## OGT knockdown versus control siRNA in oxaliplatin-treated human SW620 colorectal cancer cells

Both groups of SW620 colorectal cancer cells were treated with oxaliplatin. One group carried an siRNA against OGT, the sole enzyme that attaches O-GlcNAc to intracellular proteins, and the other carried a scrambled control siRNA. The comparison asks which proteins depend on OGT during platinum treatment.

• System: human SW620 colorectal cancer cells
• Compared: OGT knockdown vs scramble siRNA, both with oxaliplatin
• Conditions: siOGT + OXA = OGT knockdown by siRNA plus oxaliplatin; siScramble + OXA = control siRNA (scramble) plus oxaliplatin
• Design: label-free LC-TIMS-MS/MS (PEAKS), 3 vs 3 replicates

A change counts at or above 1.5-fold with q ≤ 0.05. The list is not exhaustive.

Of 2412 proteins tested, 2 were higher and 4 lower in “siOGT + OXA” than in “siScramble + OXA”.

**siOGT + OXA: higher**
• MYOF | 1.9x, 3/3 agree
• FLNB | 1.8x, 3/3 agree

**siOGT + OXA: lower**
• AKR1C3 | 4.2x, 3/3 agree
• ATP6V1A | 3.3x, 3/3 agree
• ATP6V1B2 | 3.2x, 3/3 agree

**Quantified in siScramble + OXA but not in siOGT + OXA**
• OGT | 3/3 replicates

OGT itself was not detected after knockdown, confirming the siRNA worked. Beyond OGT, a few proteins pass the test: two subunits of the V1 domain of the vacuolar proton ATPase (ATP6V1A, ATP6V1B2) and the steroid-metabolising enzyme AKR1C3 are lower, while myoferlin and filamin-B are higher.